## Proteins cross-linked to Phb1-ALFA in Saccharomyces cerevisiae mitochondria versus an untagged strain

Prohibitins Phb1 and Phb2 form large ring complexes in the mitochondrial inner membrane. They act as scaffolds for the m-AAA protease, which degrades misfolded or unassembled inner-membrane proteins. Here, mitochondria isolated from yeast carrying ALFA-tagged Phb1 were treated with the amine-reactive cross-linker DSG, and the bait was purified with anti-ALFA beads under denaturing washes. Mitochondria from untagged wild-type yeast, cross-linked and processed the same way, served as the background control.

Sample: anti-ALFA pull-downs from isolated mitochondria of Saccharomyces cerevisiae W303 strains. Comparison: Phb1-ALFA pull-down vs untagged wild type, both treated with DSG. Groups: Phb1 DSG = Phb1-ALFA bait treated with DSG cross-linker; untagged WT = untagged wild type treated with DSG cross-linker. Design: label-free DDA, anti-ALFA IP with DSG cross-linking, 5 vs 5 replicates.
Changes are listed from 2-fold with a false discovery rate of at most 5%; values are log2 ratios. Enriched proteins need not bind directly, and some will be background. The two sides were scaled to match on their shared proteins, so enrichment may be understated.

Of 115 proteins tested, 24 were enriched.

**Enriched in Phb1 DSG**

| gene name | protein | log2 fold change | consistent replicates | q |
| --- | --- | --- | --- | --- |
| YTA12 | Mitochondrial inner membrane m-AAA protease component YTA12 | +10.1 | 5/5 | 1e-05 |
| PHB2 | Prohibitin-2 | +7.6 | 5/5 | 2e-06 |
| AFG3 | Mitochondrial inner membrane m-AAA protease component YTA10 | +7.4 | 5/5 | 1e-05 |
| PHB1 | Prohibitin-1 | +5.9 | 5/5 | 1e-05 |
| DLD1 | D-lactate dehydrogenase [cytochrome] 1, mitochondrial | +5.7 | 5/5 | 4e-07 |
| TIM50 | Mitochondrial import inner membrane translocase subunit TIM50 | +4.9 | 5/5 | 2e-06 |
| NDE1 | External NADH-ubiquinone oxidoreductase 1, mitochondrial | +4.8 | 5/5 | 3e-06 |
| YME1 | Mitochondrial inner membrane i-AAA protease supercomplex subunit YME1 | +4.1 | 5/5 | 9e-06 |
| MDJ1 | DnaJ homolog 1, mitochondrial | +3.4 | 5/5 | 0.0001 |
| CYC3 | Holocytochrome-c synthase | +3.4 | 4/4 | 0.0002 |
| TIM10 | Mitochondrial import inner membrane translocase subunit TIM10 | +2.8 | 5/5 | 0.0003 |
| CCP1 | Cytochrome c peroxidase, mitochondrial | +2.6 | 5/5 | 0.001 |
| GUT2 | Glycerol-3-phosphate dehydrogenase, mitochondrial | +2.5 | 5/5 | 0.0001 |
| MCR1 | NADH-cytochrome b5 reductase 2 | +2.0 | 5/5 | 0.0001 |
| NDI1 | Rotenone-insensitive NADH-ubiquinone oxidoreductase, mitochondrial | +1.3 | 5/5 | 0.0007 |
| MIC60 | MICOS complex subunit MIC60 | +1.1 | 5/5 | 0.03 |
| COX2 | Cytochrome c oxidase subunit 2 | +1.1 | 5/5 | 0.01 |

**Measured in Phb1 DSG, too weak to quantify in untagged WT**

| gene | description | replicates detected |
| --- | --- | --- |
| MIX23 | Mitochondrial intermembrane space cysteine motif-containing protein MIX23 | 5/5 |
| YIL077C | PUP1 protein homolog | 5/5 |
| FMP25 | Protein FMP25, mitochondrial | 5/5 |
| SCO1 | Protein SCO1, mitochondrial | 5/5 |
| TIM8 | Mitochondrial import inner membrane translocase subunit TIM8 | 5/5 |
| RCF1 | Respiratory supercomplex factor 1, mitochondrial | 5/5 |
| COX11 | Cytochrome c oxidase assembly protein COX11, mitochondrial | 5/5 |

The strongest enrichment is for the m-AAA protease subunits Yta12 and Yta10 (the row labelled AFG3 is the yeast protein Yta10) and for Phb2, the known partners of Phb1 in the prohibitin supercomplex. Further down are the i-AAA protease Yme1, import machinery (Tim50, Tim10, Tim8) and cytochrome c oxidase assembly or supercomplex factors (Sco1, Cox11, Rcf1). Because cross-linking only reaches nearby proteins, these rows indicate proximity to Phb1 in the inner membrane rather than stable binding or abundance.